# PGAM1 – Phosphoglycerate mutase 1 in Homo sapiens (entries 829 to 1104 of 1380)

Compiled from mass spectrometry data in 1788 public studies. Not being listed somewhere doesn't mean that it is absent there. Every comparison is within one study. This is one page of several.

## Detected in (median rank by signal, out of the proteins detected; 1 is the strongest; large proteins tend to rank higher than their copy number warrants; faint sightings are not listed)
* B cells — no. 600 of 4400 (2 studies, 300 to 900)
* lung alveoli — no. 380 of 1700 (1 study)
* MAST109 cells — no. 880 of 8700 (1 study)
* type 1 skeletal muscle fibers — no. 410 of 1900 (1 study)
* colorectal adenoma — no. 680 of 5200 (2 studies, 530 to 830)
* Calu-3 cells — no. 820 of 7400 (2 studies, 490 to 1200)
* hair shaft — no. 200 of 440 (2 studies, 180 to 220)
* sperm — no. 490 of 2600 (9 studies, middle half 320 to 890)
* KCNR cells — no. 910 of 8700 (1 study)
* type 2 skeletal muscle fibers — no. 420 of 1900 (1 study)
* follicular fluid — no. 310 of 980 (1 study)
* tubulointerstitium — no. 360 of 1300 (1 study)
* breast milk — no. 210 of 460 (1 study)
* OCI-Ly1 cells — no. 890 of 7900 (1 study)
* temporal artery — no. 660 of 4200 (1 study)
* Mast97 cells — no. 950 of 8700 (1 study)
* occipital artery — no. 670 of 4200 (1 study)
* blood — no. 320 of 950 (3 studies, 140 to 1900)
* aqueous humor — no. 280 of 740 (6 studies, 260 to 430)
* embryo — no. 360 of 1200 (1 study)
* PEO1 cells — no. 830 of 6300 (1 study)
* breast lobules — no. 320 of 900 (1 study)
* ventricular zone — no. 540 of 2600 (1 study)
* lung airway cells — no. 410 of 1500 (1 study)
* peritoneum — no. 190 of 320 (1 study)
* amniotic fluid cells — no. 450 of 1800 (3 studies, 110 to 640)
* carotid atherosclerotic plaque — no. 590 of 3000 (2 studies, 330 to 860)
* honeycomb cyst airway — no. 640 of 3500 (1 study)
* D283 Med cells — no. 1100 of 9600 (1 study)
* temporal cortex — no. 750 of 4800 (2 studies, 360 to 1100)
* gastric tumor tissue immune cells — no. 450 of 1600 (1 study)
* NCH82 cells — no. 570 of 2600 (1 study)
* skeletal muscle — no. 520 of 2100 (17 studies, middle half 76 to 740)
* cortical plate — no. 580 of 2600 (1 study)
* low-grade serous ovarian cancer cells — no. 670 of 3400 (1 study)
* urine — no. 500 of 1700 (8 studies, middle half 320 to 730)
* drain fluid — no. 460 of 1500 (1 study)
* 1411H cells — no. 570 of 2100 (1 study)
* gastric tumor stroma — no. 500 of 1500 (1 study)
* oocytes — no. 560 of 1900 (1 study)
* medulla-derived Silk-Ovarioids — no. 310 of 580 (1 study)
* vitreous humor — no. 310 of 560 (3 studies, 160 to 400)
* vagina (microbial community with Homo sapiens) — no. 300 of 520 (1 study)
* SNU-423 cells — no. 1100 of 6600 (1 study)
* pelvis bone marrow — no. 1000 of 5500 (1 study)
* uterosacral ligament — no. 410 of 870 (1 study)
* skull bone marrow — no. 920 of 4300 (1 study)
* IMR-90 cells — no. 1200 of 7500 (1 study)
* small airway — no. 730 of 2600 (1 study)
* cortex-derived Silk-Ovarioids — no. 350 of 580 (1 study)
* muscle-tendon tissue — no. 800 of 3000 (1 study)
* cerebrospinal fluid — no. 440 of 870 (19 studies, middle half 290 to 530)
* chorionic villi — no. 500 of 1100 (2 studies, 380 to 630)
* fibroblasts (Homo sapiens with Human betaherpesvirus 5) — no. 1300 of 6900 (1 study)
* bone marrow reticulocytes — no. 650 of 1700 (1 study)
* skeletal muscle fibers — no. 700 of 2000 (6 studies, 570 to 1500)
* vertebra bone marrow — no. 1200 of 5400 (1 study)
* blood plasma — no. 500 of 960 (4 studies, 330 to 540)
* lens capsule — no. 430 of 680 (2 studies, 290 to 560)
* transplanted colon organoids — no. 1200 of 4700 (1 study)
* intestine — no. 850 of 2400 (2 studies, 160 to 1500)
* epithelium overlying fibroblastic foci — no. 880 of 2500 (1 study)
* cancer-associated fibroblasts — no. 1500 of 6700 (2 studies, 210 to 2700)
* cancer cell lines — no. 1600 of 6900 (2 studies, 220 to 2900)
* HFE145 cells — no. 970 of 2400 (1 study)
* CHP-212 cells — no. 870 of 1900 (1 study)
* soleus muscle — no. 1400 of 4700 (2 studies, 1200 to 1600)
* decidua — no. 900 of 1900 (1 study)
* Hep3B2.1-7 cells — no. 1700 of 6600 (1 study)
* liver microtissues — no. 800 of 1300 (1 study)
* N/TERT-1 keratinocytes — no. 1800 of 6900 (1 study)
* colon goblet cells — no. 1900 of 6800 (1 study)
* trigeminal ganglion — no. 1200 of 2300 (1 study)
* HBLAK cells — no. 1300 of 2400 (1 study)
* MKN45 cells — no. 1400 of 2400 (1 study)
* NUGC-4 cells — no. 1600 of 2300 (1 study)

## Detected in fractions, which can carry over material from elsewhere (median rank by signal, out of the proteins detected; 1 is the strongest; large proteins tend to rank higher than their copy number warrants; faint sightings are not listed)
* MCF-7 cells, culture medium — no. 9 of 580 (1 study)
* THP-1 cells, culture medium — no. 20 of 2000 (1 study)
* MHCC97L cells, culture medium — no. 16 of 1100 (1 study)
* foreskin fibroblasts, cytoplasm — no. 38 of 5900 (1 study)
* retina, lysis buffer extract — no. 37 of 4400 (1 study)
* N/TERT keratinocytes, culture medium — no. 16 of 740 (1 study)
* MDA-MB-231 cells, cytosol — no. 43 of 4200 (1 study)
* C-33 A cells, cytoplasm — no. 33 of 2300 (1 study)
* RKO cells, culture medium — no. 33 of 2200 (1 study)
* SW480 cells, culture medium — no. 51 of 5100 (1 study)
* neutrophils, neutrophil extracellular traps — no. 20 of 640 (1 study)
* pancreatic ductal adenocarcinoma cells, secretome — no. 45 of 3100 (1 study)
* induced pluripotent stem cells, culture medium — no. 34 of 1600 (1 study)
* brain white matter, myelin — no. 58 of 4600 (1 study)
* fibroblasts, cytosol (Homo sapiens with Murine respirovirus) — no. 68 of 5900 (1 study)
* MHCCLM3 cells, extracellular vesicles — no. 34 of 1500 (1 study)
* MHCC97L cells, extracellular vesicles — no. 35 of 1500 (1 study)
* retina, extracellular vesicles — no. 33 of 1300 (1 study)
* fibroblasts, cytosol — no. 72 of 6100 (1 study)
* HCT116 cells, culture medium — no. 46 of 2500 (1 study)
* glioblastoma cells, culture medium — no. 47 of 2300 (2 studies, 32 to 62)
* apoptotic bodies, extracellular vesicles — no. 49 of 2200 (1 study)
* LN-18 cells, culture medium — no. 24 of 510 (1 study)
* HEK293F cells, cytoplasm — no. 82 of 5700 (1 study)
* MDA-MB-231 cells, cell surface — no. 23 of 450 (1 study)
* pancreatic cells, culture medium — no. 21 of 370 (1 study)
* LS1034 cells, culture medium — no. 87 of 5700 (1 study)
* brain microvascular endothelial cells, culture medium — no. 48 of 1700 (1 study)
* engineered vascular tissue, soluble extract — no. 110 of 8100 (1 study)
* BJ fibroblasts, protein aggregates — no. 50 of 1500 (1 study)
* seminal plasma, extracellular vesicles — no. 63 of 2200 (1 study)
* monocyte-derived macrophages, culture medium — no. 41 of 930 (1 study)
* MIA PaCa-2 cells, culture medium — no. 68 of 2600 (2 studies, 51 to 86)
* HEK293 cells, cytosol — no. 65 of 2200 (2 studies, 35 to 95)
* frontal cortex, sarkosyl-insoluble fraction — no. 54 of 1400 (2 studies, 37 to 70)
* fetal cortex cerebroids, cellular CHAPS-soluble fraction — no. 74 of 2700 (1 study)
* hTERT-RPE1 cells, culture medium — no. 34 of 540 (1 study)
* THP-1 macrophages, culture medium — no. 52 of 1200 (1 study)
* 3D bone model, culture medium — no. 72 of 2300 (1 study)
* cerebral cortex, insoluble fraction — no. 53 of 1200 (1 study)
* HPDE cells, culture medium — no. 68 of 2000 (1 study)
* breast cancer cell lines, culture medium — no. 59 of 1500 (1 study)
* U937 cells, culture medium — no. 71 of 2100 (1 study)
* white matter, extracellular vesicles — no. 92 of 3500 (1 study)
* placenta, culture medium — no. 30 of 360 (1 study)
* spinal cord, synaptoneurosomes — no. 120 of 5500 (1 study)
* PANC-1 cells, culture medium — no. 75 of 2200 (2 studies, 59 to 91)
* Caco-2 cells, culture medium — no. 73 of 2000 (1 study)
* HCC4006 cells, culture medium — no. 48 of 850 (1 study)
* HaCaT cells, culture medium — no. 55 of 1100 (3 studies, 46 to 88)
* pancreatic cancer stem cells, culture medium — no. 62 of 1400 (1 study)
* JEG-3 cells, extracellular vesicles (Homo sapiens with Zika virus) — no. 67 of 1600 (1 study)
* BEAS-2B cells, cytoplasm — no. 100 of 3800 (1 study)
* iPSC-derived astrocytes, extracellular vesicles — no. 100 of 3600 (1 study)
* iPSC-derived astrocytes, extracellular vesicles (Homo sapiens with JC polyomavirus) — no. 100 of 3600 (1 study)
* KM12L4a cells, culture medium — no. 91 of 2700 (1 study)
* frontal cortex, aggregate-depleted supernatant — no. 70 of 1500 (1 study)
* SW1573 cells, culture medium — no. 58 of 970 (1 study)
* HepG2 cells, culture medium — no. 63 of 1100 (1 study)
* pancreatic cancer cells, culture medium — no. 69 of 1300 (1 study)
* LNCaP cells, extracellular vesicles — no. 120 of 3800 (1 study)
* NBL-S cells, plasma membrane — no. 130 of 4800 (1 study)
* retina, RIPA buffer extract — no. 130 of 4600 (1 study)
* pancreatic stellate cells, culture medium — no. 90 of 2100 (1 study)
* H1703 cells, culture medium — no. 65 of 1100 (1 study)
* H1975 cells, culture medium — no. 60 of 920 (2 studies, 49 to 71)
* LN-308 cells, culture medium — no. 65 of 1100 (1 study)
* H2228 cells, culture medium — no. 73 of 1300 (1 study)
* PLB-985 cells, extracellular vesicles — no. 78 of 1500 (1 study)
* endometrial stromal cells, culture medium — no. 50 of 620 (1 study)
* MDS-L cells, nucleus — no. 99 of 2400 (1 study)
* HIPEC cells, extracellular vesicles — no. 96 of 2200 (1 study)
* WI-26 fibroblasts, culture medium — no. 90 of 2000 (1 study)
* naive pluripotent stem cells, chromatin — no. 150 of 5600 (1 study)
* neuroblastoma tumoroids, culture medium — no. 71 of 1200 (1 study)
* iPSC-derived astrocytes, culture medium — no. 120 of 3100 (1 study)
* HIPEC cells, extracellular vesicles (Homo sapiens with Human betaherpesvirus 5) — no. 98 of 2300 (1 study)
* PLB-985 cells, extracellular vesicles (Homo sapiens with Aspergillus fumigatus) — no. 81 of 1500 (1 study)
* HepaRG cells, culture medium — no. 53 of 640 (1 study)
* Expi293F cells, extracellular vesicles — no. 110 of 2900 (1 study)
* trophectoderm stem cells, extracellular vesicles — no. 100 of 2300 (1 study)
* HEK293 cells, soluble fraction — no. 140 of 4300 (1 study)
* DiFi cells, supermeres — no. 71 of 1100 (2 studies, 32 to 110)
* lung, soluble fraction — no. 100 of 2300 (1 study)
* A431 cells, culture medium — no. 74 of 1100 (1 study)
* tumoroids, culture medium — no. 61 of 760 (1 study)
* RPE-1 cells, culture medium — no. 26 of 130 (1 study)
* neutrophils, cytosol — no. 72 of 980 (2 studies, 54 to 90)
* JEG-3 cells, extracellular vesicles — no. 93 of 1600 (1 study)
* prefrontal cortex, large extracellular vesicles — no. 75 of 1100 (1 study)
* MDA-MB-231 cells, sheddome supernatant — no. 100 of 2100 (1 study)
* MIHA cells, extracellular vesicles — no. 98 of 1800 (1 study)
* brain, total lysate — no. 77 of 1100 (1 study)
* HUVEC, culture medium — no. 130 of 3100 (1 study)
* ARPE-19 cells, extracellular vesicles — no. 98 of 1700 (1 study)
* C91/PL cells, virions (Homo sapiens with Human T-lymphotropic virus 1) — no. 110 of 2100 (1 study)
* IMR-5 cells, plasma membrane — no. 160 of 4500 (1 study)
* PANC-1 cells, extracellular vesicles — no. 120 of 2500 (1 study)
* H1650 cells, culture medium — no. 66 of 730 (1 study)
* myotubes, culture medium — no. 120 of 2500 (1 study)
* HD-MB03 cells, nucleus — no. 120 of 2200 (1 study)
* parietal cortex, extracellular matrix — no. 61 of 590 (1 study)
* HCT116 cells, cytoplasm — no. 140 of 3000 (2 studies, 110 to 160)
* appendix, lysosome-enriched fraction — no. 120 of 2100 (1 study)
* frontal cortex, high-speed pellet — no. 84 of 1100 (1 study)
* brain, extracellular vesicles — no. 130 of 2400 (2 studies, 61 to 200)
* MDA-MB-231 cells, extracellular vesicles — no. 100 of 1500 (8 studies, middle half 90 to 200)
* circulating angiogenic cells, culture medium — no. 87 of 1100 (1 study)
* endometrial tumor, extracellular vesicles — no. 79 of 900 (1 study)
* H522 cells, culture medium — no. 95 of 1300 (1 study)
* umbilical vein endothelial cells, culture medium — no. 30 of 120 (1 study)
* saliva, extracellular vesicles — no. 74 of 720 (2 studies, 64 to 84)
* MCF10A cells, extracellular vesicles — no. 91 of 1000 (3 studies, 83 to 160)
* frontal cortex, extracellular matrix — no. 86 of 900 (1 study)
* kidney organoids, cellular fraction — no. 180 of 4100 (1 study)
* dermal fibroblasts, microfibrils — no. 47 of 270 (1 study)
* HS-5 cells, culture medium — no. 130 of 1900 (1 study)
* adipocytes, culture medium — no. 120 of 1600 (1 study)
* SUIT-2 cells, culture medium — no. 130 of 1900 (1 study)
* dental pulp stem cells, culture medium — no. 140 of 2300 (1 study)
* adipose-derived mesenchymal stromal cells, culture medium — no. 89 of 880 (3 studies, 81 to 140)
* MDA-MB-231 cells, exosomes — no. 71 of 530 (1 study)
* fibroblasts, culture medium — no. 110 of 1300 (1 study)
* liver, RIPA-soluble fraction — no. 150 of 2200 (1 study)
* iPSC-derived cortical neurons, insoluble fraction — no. 180 of 3200 (1 study)
* HCC4011 cells, culture medium — no. 91 of 850 (1 study)
* AsPC-1 cells, culture medium — no. 120 of 1300 (1 study)
* nasal epithelial cells, mucus — no. 200 of 4000 (1 study)
* bronchial epithelial cells, mucus — no. 200 of 4000 (1 study)
* SK-N-BE(2)-C cells, plasma membrane — no. 230 of 4900 (1 study)
* HEK293 cells, culture medium — no. 160 of 2500 (1 study)
* HUVEC, extracellular matrix deposit — no. 130 of 1700 (1 study)
* U2OS cells, mitochondria-enriched membranes — no. 200 of 3900 (1 study)
* BxPC-3 cells, culture medium — no. 170 of 2600 (1 study)
* fibroblasts, mitochondria-enriched membranes — no. 180 of 3100 (1 study)
* vascular smooth muscle cells, extracellular vesicles — no. 210 of 3900 (1 study)
* liver, S9 fraction — no. 98 of 850 (1 study)
* HEK293T cells, FUS droplets — no. 160 of 2400 (1 study)
* KG-1a cells, SMA-resistant membranes — no. 170 of 2700 (1 study)
* Jurkat cells, SMA-resistant membranes — no. 130 of 1500 (1 study)
* HPDE6-C7 cells, cell-derived extracellular matrix — no. 83 of 570 (1 study)
* cerebral cortex, synaptoneurosomes — no. 260 of 5400 (1 study)
* bone marrow mesenchymal stromal cells, culture medium — no. 120 of 1100 (2 studies, 74 to 160)
* HPDE H6c7 cells, culture medium — no. 79 of 510 (1 study)
* mesenchymal stem cells, culture medium — no. 110 of 950 (1 study)
* pancreatic cancer cell lines, cell surface — no. 210 of 3600 (1 study)
* SH-SY5Y cells, plasma membrane — no. 240 of 4600 (1 study)
* spinal cord, insoluble fraction — no. 94 of 690 (1 study)
* CD4+ T cells, extracellular vesicles — no. 110 of 1000 (1 study)
* SU-DHL-5 cells, chromatin — no. 210 of 3400 (1 study)
* HEK293T cells, culture medium — no. 150 of 1600 (1 study)
* Ewing sarcoma xenograft tumors, plasma membrane (Homo sapiens with Mus musculus) — no. 160 of 1800 (1 study)
* stem cells from human exfoliated deciduous teeth, culture medium — no. 170 of 2100 (1 study)
* MOLM-14 cells, extracellular vesicles — no. 200 of 2800 (1 study)
* NLF cells, plasma membrane — no. 260 of 4300 (1 study)
* subventricular zone, extracellular matrix — no. 100 of 700 (1 study)
* MDA-MB-231 cells, culture medium — no. 200 of 2500 (2 studies, 190 to 200)
* leukocyte- and platelet-rich fibrin, culture medium — no. 120 of 900 (1 study)
* pancreatic cancer cell lines, culture medium — no. 170 of 1800 (1 study)
* skin, cellular extract — no. 150 of 1500 (1 study)
* virions (Human betaherpesvirus 5 with Homo sapiens) — no. 190 of 2300 (2 studies, 100 to 280)
* MEG-01 cells, secretome — no. 200 of 2300 (1 study)
* glioma cells, extracellular vesicles — no. 130 of 980 (1 study)
* breast cancer bone metastatic cells, Dact1 condensates — no. 140 of 1100 (1 study)
* placental mesenchymal stromal cells, extracellular vesicles — no. 120 of 880 (1 study)
* T98G cells, culture medium — no. 88 of 450 (1 study)
* A3.01 cells, extracellular vesicles — no. 120 of 770 (1 study)
* HCT116 cells, extracellular vesicles — no. 100 of 630 (1 study)
* angular gyrus, Sarkosyl-soluble fraction — no. 270 of 4000 (1 study)
* kidney organoids, extracellular matrix — no. 250 of 3500 (1 study)
* cerebral cortex, sarkosyl-insoluble fraction — no. 190 of 1800 (1 study)
* Brodmann area 39 cortex, sarkosyl-insoluble fraction — no. 150 of 1200 (1 study)
* ASC52telo cells, extracellular vesicles — no. 270 of 3700 (1 study)
* A549 cells, cytosol — no. 69 of 240 (1 study)
* trophectoderm stem cells, nanovesicles — no. 200 of 2100 (1 study)
* PC-3 cells, extracellular vesicles — no. 140 of 1000 (3 studies, 4 to 190)
* primary NK cells, extracellular vesicles — no. 190 of 1700 (1 study)
* liver, mitochondria — no. 100 of 520 (1 study)
* keratinocytes, culture medium — no. 170 of 1400 (2 studies, 110 to 230)
* aorta, whole extract — no. 200 of 2000 (1 study)
* A549 cells, cytosol (Homo sapiens with Influenza A virus) — no. 72 of 240 (1 study)
* H3255 cells, culture medium — no. 130 of 840 (1 study)
* regulatory T cells, extracellular vesicles — no. 140 of 840 (1 study)
* LAPC-4 cells, extracellular vesicles — no. 350 of 5600 (1 study)
* NGP cells, plasma membrane — no. 350 of 5500 (1 study)
* MDA-MB-231 cells, membranes — no. 310 of 4300 (1 study)
* cancer-associated myofibroblasts, culture medium — no. 150 of 1000 (1 study)
* bone marrow mesenchymal stem cells, culture medium — no. 130 of 760 (2 studies, 99 to 170)
* U2OS cells, mitochondrial membranes — no. 300 of 3600 (1 study)
* Jurkat cells, extracellular vesicles — no. 280 of 3100 (2 studies, 150 to 400)
* adipose-derived stem cells, culture medium — no. 130 of 700 (1 study)
* 786-O cells, extracellular vesicles — no. 130 of 690 (1 study)
* aorta, anion exchange late peak — no. 200 of 1700 (1 study)
* substantia nigra, neuromelanin granules — no. 210 of 1800 (1 study)
* substantia nigra pars compacta, neuromelanin granules — no. 170 of 1200 (1 study)
* brain, extracellular matrix — no. 180 of 1200 (1 study)
* mesenchymal stromal cells, extracellular vesicles — no. 240 of 2200 (1 study)
* hippocampus, extracellular vesicles — no. 150 of 870 (1 study)
* primary hepatocytes, culture medium — no. 150 of 870 (1 study)
* salivary pellicle, pellicle — no. 110 of 450 (1 study)